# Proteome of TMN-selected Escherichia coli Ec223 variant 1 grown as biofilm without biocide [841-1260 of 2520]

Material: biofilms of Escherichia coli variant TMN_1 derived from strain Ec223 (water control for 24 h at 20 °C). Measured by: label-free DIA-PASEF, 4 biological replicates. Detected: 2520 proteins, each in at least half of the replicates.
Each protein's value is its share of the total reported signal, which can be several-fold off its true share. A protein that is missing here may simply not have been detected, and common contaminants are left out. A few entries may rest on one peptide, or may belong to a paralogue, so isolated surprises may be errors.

orn (Oligoribonuclease): 0.019%; ghrB (Glyoxylate/hydroxypyruvate reductase B): 0.019%; dhaK (PEP-dependent dihydroxyacetone kinase, dihydroxyacetone-binding subunit DhaK): 0.019%; lsrF (3-hydroxy-5-phosphonooxypentane-2,4-dione thiolase): 0.019%; rpoZ (DNA-directed RNA polymerase subunit omega): 0.019%; tsaD (tRNA N6-adenosine threonylcarbamoyltransferase): 0.019%; ppsR (Phosphoenolpyruvate synthase regulatory protein): 0.018%; aroH (Phospho-2-dehydro-3-deoxyheptonate aldolase, Trp-sensitive): 0.018%.
ytfJ (Uncharacterized protein YtfJ): 0.018%; hpf (Ribosome hibernation promoting factor): 0.018%; yieP (Uncharacterized HTH-type transcriptional regulator YieP): 0.018%; mpl (UDP-N-acetylmuramate--L-alanyl-gamma-D-glutamyl-meso-2,6-diaminoheptandioate ligase): 0.018%; astA (Arginine N-succinyltransferase): 0.018%; yehZ (Glycine betaine-binding protein YehZ): 0.018%; hxpB (Hexitol phosphatase B): 0.018%; trpA (Tryptophan synthase alpha chain): 0.018%.
yheO (Uncharacterized protein YheO): 0.018%; hisD (Histidinol dehydrogenase): 0.018%; ansA (L-asparaginase 1): 0.018%; mdoD (Glucans biosynthesis protein D): 0.018%; bcsC (Cellulose synthase operon protein C): 0.018%; galK (Galactokinase): 0.018%; hybO (Hydrogenase-2 small chain): 0.018%; bglA (6-phospho-beta-glucosidase BglA): 0.018%.
gltB (Glutamate synthase [NADPH] large chain): 0.018%; yhjJ (Protein YhjJ): 0.018%; miaB (tRNA-2-methylthio-N(6)-dimethylallyladenosine synthase): 0.018%; mnmE (tRNA modification GTPase MnmE): 0.018%; speD (S-adenosylmethionine decarboxylase proenzyme): 0.018%; nuoE (NADH-quinone oxidoreductase subunit E): 0.017%; cysD (Sulfate adenylyltransferase subunit 2): 0.017%; mppA (Periplasmic murein peptide-binding protein MppA): 0.017%.
purU (Formyltetrahydrofolate deformylase): 0.017%; fumA (Fumarate hydratase class I, aerobic): 0.017%; fumC (Fumarate hydratase class II): 0.017%; tsaB (tRNA threonylcarbamoyladenosine biosynthesis protein TsaB): 0.017%; codA (Cytosine deaminase): 0.017%; spoT (Bifunctional (p)ppGpp synthase/hydrolase SpoT): 0.017%; yceI (Protein YceI): 0.017%; yiaD (Probable lipoprotein YiaD): 0.017%.
nagC (DNA-binding transcriptional dual regulator NagC): 0.017%; hemC (Porphobilinogen deaminase): 0.017%; era (GTPase Era): 0.017%; gshA (Glutamate--cysteine ligase): 0.017%; hisJ (Histidine-binding periplasmic protein): 0.017%; ivy (Inhibitor of vertebrate lysozyme): 0.017%; lpxD (UDP-3-O-(3-hydroxymyristoyl)glucosamine N-acyltransferase): 0.017%; hflX (GTPase HflX): 0.017%.
rdgB (dITP/XTP pyrophosphatase): 0.017%; murD (UDP-N-acetylmuramoylalanine--D-glutamate ligase): 0.017%; prpC (2-methylcitrate synthase): 0.017%; ydcT (Uncharacterized ABC transporter ATP-binding protein YdcT): 0.017%; tcyP (L-cystine transporter TcyP): 0.017%; yebE (Inner membrane protein YebE): 0.017%; pssA (CDP-diacylglycerol--serine O-phosphatidyltransferase PssA): 0.017%; ubiF (3-demethoxyubiquinol 3-hydroxylase): 0.017%.
elbB (Glyoxalase ElbB): 0.017%; bcsZ (Endoglucanase): 0.016%; ydcY (Uncharacterized protein YdcY): 0.016%; rsmG (Ribosomal RNA small subunit methyltransferase G): 0.016%; yfeX (Dye-decolorizing peroxidase YfeX): 0.016%; folC (Dihydrofolate synthase/folylpolyglutamate synthase): 0.016%; ftsE (Cell division ATP-binding protein FtsE): 0.016%; preT (NAD-dependent dihydropyrimidine dehydrogenase subunit PreT): 0.016%.
wecG (UDP-N-acetyl-D-mannosaminuronic acid transferase): 0.016%; yobH (Uncharacterized protein YobH): 0.016%; ltaE (Low specificity L-threonine aldolase): 0.016%; qmcA (Protein QmcA): 0.016%; ycjY (Uncharacterized protein YcjY): 0.016%; ppx (Exopolyphosphatase): 0.016%; queE (7-carboxy-7-deazaguanine synthase): 0.016%; argE (Acetylornithine deacetylase): 0.016%.
lpxM (Lipid A biosynthesis myristoyltransferase): 0.016%; ybhC (Putative acyl-CoA thioester hydrolase YbhC): 0.016%; prpB (2-methylisocitrate lyase): 0.016%; malK (Maltose/maltodextrin import ATP-binding protein MalK): 0.016%; yadG (Uncharacterized ABC transporter ATP-binding protein YadG): 0.016%; yraQ (UPF0718 protein YraQ): 0.016%; potD (Spermidine/putrescine-binding periplasmic protein): 0.016%; modE (DNA-binding transcriptional dual regulator ModE): 0.016%.
tatA (Sec-independent protein translocase protein TatA): 0.016%; dmsB (Anaerobic dimethyl sulfoxide reductase chain B): 0.016%; hdhA (7alpha-hydroxysteroid dehydrogenase): 0.016%; yajD (Putative HNH nuclease YajD): 0.016%; pfkB (ATP-dependent 6-phosphofructokinase isozyme 2): 0.016%; yiiS (UPF0381 protein YiiS): 0.016%; ybiS (Probable L,D-transpeptidase YbiS): 0.016%; fumD (Fumarase D): 0.016%.
mreC (Cell shape-determining protein MreC): 0.015%; yhjG (AsmA family protein YhjG): 0.015%; fabR (HTH-type transcriptional repressor FabR): 0.015%; murC (UDP-N-acetylmuramate--L-alanine ligase): 0.015%; mnmG (tRNA uridine 5-carboxymethylaminomethyl modification enzyme MnmG): 0.015%; proB (Glutamate 5-kinase): 0.015%; nfrA (Bacteriophage adsorption protein A): 0.015%; rimM (Ribosome maturation factor RimM): 0.015%.
nirB (Nitrite reductase (NADH) large subunit): 0.015%; rnpA (Ribonuclease P protein component): 0.015%; narG (Respiratory nitrate reductase 1 alpha chain): 0.015%; mdtF (Multidrug resistance protein MdtF): 0.015%; yeiQ (Uncharacterized oxidoreductase YeiQ): 0.015%; cysJ (Sulfite reductase [NADPH] flavoprotein alpha-component): 0.015%; tam (Trans-aconitate 2-methyltransferase): 0.015%; tamA (Translocation and assembly module subunit TamA): 0.015%.
rpmC (Large ribosomal subunit protein uL29): 0.015%; mglC (Galactose/methyl galactoside import permease protein MglC): 0.015%; yidA (Sugar phosphatase YidA): 0.015%; bluF (Blue light- and temperature-regulated antirepressor BluF): 0.015%; ptsN (Nitrogen regulatory protein): 0.015%; glxK (Glycerate 3-kinase): 0.015%; dppD (Dipeptide transport ATP-binding protein DppD): 0.015%; yegS (Lipid kinase YegS): 0.015%.
ybdK (Putative glutamate--cysteine ligase 2): 0.015%; mcbR (HTH-type transcriptional regulator McbR): 0.015%; aroG (Phospho-2-dehydro-3-deoxyheptonate aldolase, Phe-sensitive): 0.015%; frdC (Fumarate reductase subunit C): 0.014%; treA (Periplasmic trehalase): 0.014%; yehS (Uncharacterized protein YehS): 0.014%; yhhW (Quercetin 2,3-dioxygenase): 0.014%; yecM (Protein YecM): 0.014%.
nadC (Nicotinate-nucleotide pyrophosphorylase [carboxylating]): 0.014%; yceB (Uncharacterized lipoprotein YceB): 0.014%; ftsX (Cell division protein FtsX): 0.014%; hybC (Hydrogenase-2 large chain): 0.014%; rnc (Ribonuclease 3): 0.014%; mlaF (Intermembrane phospholipid transport system ATP-binding protein MlaF): 0.014%; hlyE (Hemolysin E, chromosomal): 0.014%; parC (DNA topoisomerase 4 subunit A): 0.014%.
pspE (Thiosulfate sulfurtransferase PspE): 0.014%; lldD (L-lactate dehydrogenase): 0.014%; prmA (Ribosomal protein L11 methyltransferase): 0.014%; ybgI (GTP cyclohydrolase 1 type 2 homolog): 0.014%; ucpA (Oxidoreductase UcpA): 0.014%; yfiH (Purine nucleoside phosphorylase YfiH): 0.014%; yqhD (NADPH-dependent aldehyde reductase YqhD): 0.014%; glnK (Nitrogen regulatory protein GlnK): 0.014%.
dnaA (Chromosomal replication initiator protein DnaA): 0.014%; yaeQ (Uncharacterized protein YaeQ): 0.014%; yghX (Putative hydrolase fragment YghX): 0.014%; ppiA (Peptidyl-prolyl cis-trans isomerase A): 0.014%; amn (AMP nucleosidase): 0.014%; cutC (PF03932 family protein CutC): 0.014%; gmd (GDP-mannose 4,6-dehydratase): 0.014%; lolD (Lipoprotein-releasing system ATP-binding protein LolD): 0.014%.
rph (Truncated inactive ribonuclease PH): 0.014%; sthA (Soluble pyridine nucleotide transhydrogenase): 0.014%; fabY (Probable acyltransferase FabY): 0.014%; ilvE (Branched-chain-amino-acid aminotransferase): 0.014%; dapE (Succinyl-diaminopimelate desuccinylase): 0.014%; ribF (Bifunctional riboflavin kinase/FMN adenylyltransferase): 0.014%; yaaA (DNA-binding and peroxide stress resistance protein YaaA): 0.014%; rnd (Ribonuclease D): 0.014%.
murE (UDP-N-acetylmuramoyl-L-alanyl-D-glutamate--2,6-diaminopimelate ligase): 0.014%; ycdX (Probable phosphatase YcdX): 0.014%; pxpB (5-oxoprolinase subunit B): 0.014%; zipA (Cell division protein ZipA): 0.014%; alr (Alanine racemase, biosynthetic): 0.014%; yhcO (Uncharacterized protein YhcO): 0.014%; curA (NADPH-dependent curcumin reductase): 0.014%; ycfH (Uncharacterized metal-dependent hydrolase YcfH): 0.014%.
iscR (HTH-type transcriptional regulator IscR): 0.014%; ygdR (Uncharacterized lipoprotein YgdR): 0.013%; paaY (Phenylacetic acid degradation protein PaaY): 0.013%; patZ (Peptidyl-lysine N-acetyltransferase PatZ): 0.013%; hflD (High frequency lysogenization protein HflD): 0.013%; rsmI (Ribosomal RNA small subunit methyltransferase I): 0.013%; gsiB (Glutathione-binding protein GsiB): 0.013%; arnB (UDP-4-amino-4-deoxy-L-arabinose--oxoglutarate aminotransferase): 0.013%.
nagK (N-acetyl-D-glucosamine kinase): 0.013%; fdx (2Fe-2S ferredoxin): 0.013%; dedD (Cell division protein DedD): 0.013%; dadA (D-amino acid dehydrogenase): 0.013%; ycjX (Ras-like GTPase YcjX): 0.013%; dksA (RNA polymerase-binding transcription factor DksA): 0.013%; ycdY (Chaperone protein YcdY): 0.013%; arcB (Aerobic respiration control sensor protein ArcB): 0.013%.
ydiJ (D-2-hydroxyglutarate dehydrogenase): 0.013%; cysM (Cysteine synthase B): 0.013%; yebY (Uncharacterized protein YebY): 0.013%; ybbO (Uncharacterized oxidoreductase YbbO): 0.013%; mltB (Membrane-bound lytic murein transglycosylase B): 0.013%; cpdB (2',3'-cyclic-nucleotide 2'-phosphodiesterase/3'-nucleotidase): 0.013%; dld (Quinone-dependent D-lactate dehydrogenase): 0.013%; artJ (ABC transporter arginine-binding protein 1): 0.013%.
tyrR (HTH-type transcriptional regulatory protein TyrR): 0.013%; lpxC (UDP-3-O-acyl-N-acetylglucosamine deacetylase): 0.013%; treB (PTS system trehalose-specific EIIBC component): 0.013%; citF (Citrate lyase alpha chain): 0.013%; fdoG (Formate dehydrogenase-O major subunit): 0.013%; yajL (Protein/nucleic acid deglycase 3): 0.013%; yieH (6-phosphogluconate phosphatase): 0.013%; ydjA (Putative NAD(P)H nitroreductase YdjA): 0.013%.
prpE (Propionate--CoA ligase): 0.013%; purN (Phosphoribosylglycinamide formyltransferase): 0.013%; galE (UDP-glucose 4-epimerase): 0.013%; glpX (Fructose-1,6-bisphosphatase 1 class 2): 0.013%; pldA (Phospholipase A1): 0.013%; rseB (Sigma-E factor regulatory protein RseB): 0.013%; lptG (Lipopolysaccharide export system permease protein LptG): 0.013%; serB (Phosphoserine phosphatase): 0.013%.
oppF (Oligopeptide transport ATP-binding protein OppF): 0.013%; ddpA (Probable D,D-dipeptide-binding periplasmic protein DdpA): 0.013%; bcsE (Cyclic di-GMP binding protein BcsE): 0.013%; nadK (NAD kinase): 0.013%; zapD (Cell division protein ZapD): 0.013%; yaiL (Uncharacterized protein YaiL): 0.013%; ycgM (Oxaloacetate tautomerase YcgM): 0.013%; selA (L-seryl-tRNA(Sec) selenium transferase): 0.013%.
yacL (UPF0231 protein YacL): 0.013%; rlmH (Ribosomal RNA large subunit methyltransferase H): 0.012%; yoaB (RutC family protein YoaB): 0.012%; mfd (Transcription-repair-coupling factor): 0.012%; nfsB (Oxygen-insensitive NAD(P)H nitroreductase): 0.012%; cpoB (Cell division coordinator CpoB): 0.012%; yejF (Uncharacterized ABC transporter ATP-binding protein YejF): 0.012%; ygiQ (UPF0313 protein YgiQ): 0.012%.
msrB (Peptide methionine sulfoxide reductase MsrB): 0.012%; dosP (Oxygen sensor protein DosP): 0.012%; rsmF (Ribosomal RNA small subunit methyltransferase F): 0.012%; glpQ (Glycerophosphodiester phosphodiesterase, periplasmic): 0.012%; pcnB (Poly(A) polymerase I): 0.012%; rluF (Dual-specificity RNA pseudouridine synthase RluF): 0.012%; yfcF (Glutathione S-transferase YfcF): 0.012%; dhaM (PEP-dependent dihydroxyacetone kinase, phosphoryl donor subunit DhaM): 0.012%.
solA (N-methyl-L-tryptophan oxidase): 0.012%; fadI (3-ketoacyl-CoA thiolase FadI): 0.012%; thyA (Thymidylate synthase): 0.012%; glpA (Anaerobic glycerol-3-phosphate dehydrogenase subunit A): 0.012%; rlmI (Ribosomal RNA large subunit methyltransferase I): 0.012%; ssnA (Putative aminohydrolase SsnA): 0.012%; sad (Succinate semialdehyde dehydrogenase [NAD(P)+] Sad): 0.012%; menD (2-succinyl-5-enolpyruvyl-6-hydroxy-3-cyclohexene-1-carboxylate synthase): 0.012%.
mscS (Small-conductance mechanosensitive channel): 0.012%; dnaX (DNA polymerase III subunit tau): 0.012%; yciU (Putative double-stranded DNA mimic protein YciU): 0.012%; rimO (Ribosomal protein uS12 methylthiotransferase RimO): 0.012%; yiaY (Probable alcohol dehydrogenase): 0.012%; cysE (Serine acetyltransferase): 0.012%; lpoB (Penicillin-binding protein activator LpoB): 0.012%; emrA (Multidrug export protein EmrA): 0.012%.
ycbB (Probable L,D-transpeptidase YcbB): 0.012%; yjiA (Zinc chaperone YjiA): 0.012%; potG (Putrescine transport ATP-binding protein PotG): 0.012%; gltD (Glutamate synthase [NADPH] small chain): 0.012%; hisC (Histidinol-phosphate aminotransferase): 0.012%; rng (Ribonuclease G): 0.012%; pdxK (Pyridoxine/pyridoxal/pyridoxamine kinase): 0.012%; oppD (Oligopeptide transport ATP-binding protein OppD): 0.012%.
ybjQ (UPF0145 protein YbjQ): 0.012%; yhfA (Protein YhfA): 0.012%; trhP (tRNA hydroxylation protein P): 0.012%; yidR (Uncharacterized protein YidR): 0.012%; ubiD (3-octaprenyl-4-hydroxybenzoate carboxy-lyase): 0.012%; yobA (Protein YobA): 0.012%; lsrB (Autoinducer 2-binding protein LsrB): 0.012%; sppA (Protease 4): 0.012%.
nudE (ADP compounds hydrolase NudE): 0.012%; panD (Aspartate 1-decarboxylase): 0.012%; paeA (Polyamine export protein): 0.012%; dtpA (Dipeptide and tripeptide permease A): 0.011%; yjeI (Uncharacterized protein YjeI): 0.011%; lexA (LexA repressor): 0.011%; hscA (Chaperone protein HscA): 0.011%; yedP (Mannosyl-3-phosphoglycerate phosphatase): 0.011%.
sbp (Sulfate-binding protein): 0.011%; nuoN (NADH-quinone oxidoreductase subunit N): 0.011%; rluC (Ribosomal large subunit pseudouridine synthase C): 0.011%; evgA (DNA-binding transcriptional activator EvgA): 0.011%; ydhQ (Protein YdhQ): 0.011%; sufS (Cysteine desulfurase): 0.011%; ribA (GTP cyclohydrolase-2): 0.011%; csqR (HTH-type transcriptional repressor CsqR): 0.011%.
dsbG (Thiol:disulfide interchange protein DsbG): 0.011%; rcsD (Phosphotransferase RcsD): 0.011%; glnP (Glutamine transport system permease protein GlnP): 0.011%; glnG (DNA-binding transcriptional regulator NtrC): 0.011%; plsC (1-acyl-sn-glycerol-3-phosphate acyltransferase): 0.011%; tatB (Sec-independent protein translocase protein TatB): 0.011%; ispU (Ditrans,polycis-undecaprenyl-diphosphate synthase ((2E,6E)-farnesyl-diphosphate specific)): 0.011%; fdoH (Formate dehydrogenase-O iron-sulfur subunit): 0.011%.
aroD (3-dehydroquinate dehydratase): 0.011%; glpR (Glycerol-3-phosphate regulon repressor): 0.011%; gpmB (Probable phosphoglycerate mutase GpmB): 0.011%; bcsQ (Cellulose biosynthesis protein BcsQ): 0.011%; nanQ (N-acetylneuraminate anomerase NanQ): 0.011%; appA (Phytase AppA): 0.011%; gltK (Glutamate/aspartate import permease protein GltK): 0.011%; nhaR (Transcriptional activator protein NhaR): 0.011%.
znuA (High-affinity zinc uptake system protein ZnuA): 0.011%; dsbB (Disulfide bond formation protein B): 0.011%; nirD (Nitrite reductase (NADH) small subunit): 0.011%; minC (Septum site-determining protein MinC): 0.011%; asmA (Protein AsmA): 0.011%; gppA (Guanosine-5'-triphosphate,3'-diphosphate pyrophosphatase): 0.011%; ygfK (Putative oxidoreductase YgfK): 0.011%; gltJ (Glutamate/aspartate import permease protein GltJ): 0.011%.
hisI (Histidine biosynthesis bifunctional protein HisIE): 0.011%; waaG (Lipopolysaccharide glucosyltransferase WaaG): 0.011%; queC (7-cyano-7-deazaguanine synthase): 0.011%; potA (Spermidine/putrescine import ATP-binding protein PotA): 0.011%; artP (Arginine transport ATP-binding protein ArtP): 0.011%; yibH (Inner membrane protein YibH): 0.011%; murF (UDP-N-acetylmuramoyl-tripeptide--D-alanyl-D-alanine ligase): 0.011%; ydhV (Uncharacterized oxidoreductase YdhV): 0.011%.
murG (UDP-N-acetylglucosamine--N-acetylmuramyl-(pentapeptide) pyrophosphoryl-undecaprenol N-acetylglucosamine transferase): 0.011%; thiI (tRNA sulfurtransferase): 0.011%; trmA (tRNA/tmRNA (uracil-C(5))-methyltransferase): 0.011%; ydfG (NADP-dependent 3-hydroxy acid dehydrogenase YdfG): 0.011%; tmk (Thymidylate kinase): 0.011%; yfaY (NMN amidohydrolase-like protein YfaY): 0.011%; rsmB (Ribosomal RNA small subunit methyltransferase B): 0.011%; yagU (Inner membrane protein YagU): 0.011%.
lasT (Uncharacterized tRNA/rRNA methyltransferase LasT): 0.011%; ychN (Protein YchN): 0.011%; hisG (ATP phosphoribosyltransferase): 0.011%; prfA (Peptide chain release factor RF1): 0.01%; nadR (Trifunctional NAD biosynthesis/regulator protein NadR): 0.01%; ydeI (Uncharacterized protein YdeI): 0.01%; fadH (2,4-dienoyl-CoA reductase [(2E)-enoyl-CoA-producing]): 0.01%; uxaA (Altronate dehydratase): 0.01%.
yggT (Uncharacterized protein YggT): 0.01%; ypfJ (Uncharacterized protein YpfJ): 0.01%; ydeJ (Protein YdeJ): 0.01%; narL (Nitrate/nitrite response regulator protein NarL): 0.01%; fadA (3-ketoacyl-CoA thiolase FadA): 0.01%; rpoE (ECF RNA polymerase sigma-E factor): 0.01%; yejK (Nucleoid-associated protein YejK): 0.01%; hemG (Protoporphyrinogen IX dehydrogenase [quinone]): 0.01%.
hemH (Ferrochelatase): 0.01%; mraZ (Transcriptional regulator MraZ): 0.01%; msyB (Acidic protein MsyB): 0.01%; lolC (Lipoprotein-releasing system transmembrane protein LolC): 0.01%; cysN (Sulfate adenylyltransferase subunit 1): 0.01%; aidB (Putative acyl-CoA dehydrogenase AidB): 0.01%; bepA (Beta-barrel assembly-enhancing protease): 0.01%; ycjG (L-Ala-D/L-Glu epimerase): 0.01%.
ftsN (Cell division protein FtsN): 0.01%; speE (Polyamine aminopropyltransferase): 0.01%; oxyR (DNA-binding transcriptional dual regulator OxyR): 0.01%; cspD (Cold shock-like protein CspD): 0.01%; bcsG (Cellulose biosynthesis protein BcsG): 0.01%; ybhG (UPF0194 membrane protein YbhG): 0.01%; mglA (Galactose/methyl galactoside import ATP-binding protein MglA): 0.01%; lsrR (Transcriptional regulator LsrR): 0.01%.
fkpB (FKBP-type 16 kDa peptidyl-prolyl cis-trans isomerase): 0.01%; dnaC (Replicative helicase loader DnaC): 0.01%; cysG (Siroheme synthase): 0.01%; yfcD (Uncharacterized Nudix hydrolase YfcD): 0.01%; hslJ (Heat shock protein HslJ): 0.01%; modA (Molybdate-binding protein ModA): 0.01%; yheS (Probable ATP-binding protein YheS): 0.01%; clsA (Cardiolipin synthase A): 0.01%.
malY (Protein MalY): 0.01%; coaA (Pantothenate kinase): 0.0099%; lysU (Lysine--tRNA ligase, heat inducible): 0.0099%; rpoS (RNA polymerase sigma factor RpoS): 0.0099%; prkB (Probable phosphoribulokinase): 0.0099%; asnA (Aspartate--ammonia ligase): 0.0099%; eco (Ecotin): 0.0099%; ydhR (Putative monooxygenase YdhR): 0.0099%.
iaaA (Isoaspartyl peptidase): 0.0099%; pth (Peptidyl-tRNA hydrolase): 0.0098%; argB (Acetylglutamate kinase): 0.0098%; djlA (Co-chaperone protein DjlA): 0.0098%; uvrY (Response regulator UvrY): 0.0098%; arnA (Bifunctional polymyxin resistance protein ArnA): 0.0098%; metC (Cystathionine beta-lyase MetC): 0.0098%; mltA (Membrane-bound lytic murein transglycosylase A): 0.0098%.
argP (HTH-type transcriptional regulator ArgP): 0.0098%; ibpA (Small heat shock protein IbpA): 0.0098%; yjbD (Uncharacterized protein YjbD): 0.0097%; ghxP (Guanine/hypoxanthine permease GhxP): 0.0097%; dapF (Diaminopimelate epimerase): 0.0097%; tehB (Tellurite methyltransferase): 0.0097%; trpC (Tryptophan biosynthesis protein TrpCF): 0.0096%; ilvI (Acetolactate synthase isozyme 3 large subunit): 0.0096%.
ptrA (Protease 3): 0.0096%; malQ (4-alpha-glucanotransferase): 0.0096%; mukB (Chromosome partition protein MukB): 0.0096%; hisA (1-(5-phosphoribosyl)-5-[(5-phosphoribosylamino)methylideneamino] imidazole-4-carboxamide isomerase): 0.0096%; yedD (Uncharacterized lipoprotein YedD): 0.0095%; speG (Spermidine N(1)-acetyltransferase): 0.0095%; hemE (Uroporphyrinogen decarboxylase): 0.0095%; ruvA (Holliday junction branch migration complex subunit RuvA): 0.0095%.
narH (Respiratory nitrate reductase 1 beta chain): 0.0095%; lptF (Lipopolysaccharide export system permease protein LptF): 0.0094%; epmA (Elongation factor P--(R)-beta-lysine ligase): 0.0094%; galT (Galactose-1-phosphate uridylyltransferase): 0.0094%; yqjC (Protein YqjC): 0.0094%; hypB (Hydrogenase maturation factor HypB): 0.0094%; cobB (NAD-dependent protein deacylase): 0.0094%; sdhD (Succinate dehydrogenase hydrophobic membrane anchor subunit): 0.0094%.
yacC (Uncharacterized protein YacC): 0.0094%; nagA (N-acetylglucosamine-6-phosphate deacetylase): 0.0094%; pncA (Nicotinamidase): 0.0094%; moeB (Molybdopterin-synthase adenylyltransferase): 0.0094%; yqcA (Flavodoxin YqcA): 0.0093%; rluA (Dual-specificity RNA pseudouridine synthase RluA): 0.0093%; cpxA (Sensor histidine kinase CpxA): 0.0093%; yciK (Uncharacterized oxidoreductase YciK): 0.0093%.
hisB (Histidine biosynthesis bifunctional protein HisB): 0.0093%; nlpA (Lipoprotein 28): 0.0092%; glnD (Bifunctional uridylyltransferase/uridylyl-removing enzyme): 0.0092%; ygfF (Uncharacterized oxidoreductase YgfF): 0.0092%; ybjL (Putative transport protein YbjL): 0.0092%; ygeW (Putative carbamoyltransferase YgeW): 0.0091%; mutS (DNA mismatch repair protein MutS): 0.0091%; ytfP (Gamma-glutamylcyclotransferase family protein YtfP): 0.0091%.
ybgA (Uncharacterized protein YbgA): 0.0091%; waaP (Lipopolysaccharide core heptose(I) kinase WaaP): 0.0091%; uvrB (UvrABC system protein B): 0.009%; ybdR (Uncharacterized zinc-type alcohol dehydrogenase-like protein YbdR): 0.009%; cydC (Glutathione/L-cysteine transport system ATP-binding/permease protein CydC): 0.009%; moaD (Molybdopterin synthase sulfur carrier subunit): 0.009%; nsrR (HTH-type transcriptional repressor NsrR): 0.0089%; rclA (Probable pyridine nucleotide-disulfide oxidoreductase RclA): 0.0089%.
waaA (3-deoxy-D-manno-octulosonic acid transferase): 0.0089%; ptsP (Phosphoenolpyruvate-dependent phosphotransferase system): 0.0089%; gntR (HTH-type transcriptional regulator GntR): 0.0089%; rnhA (Ribonuclease HI): 0.0088%.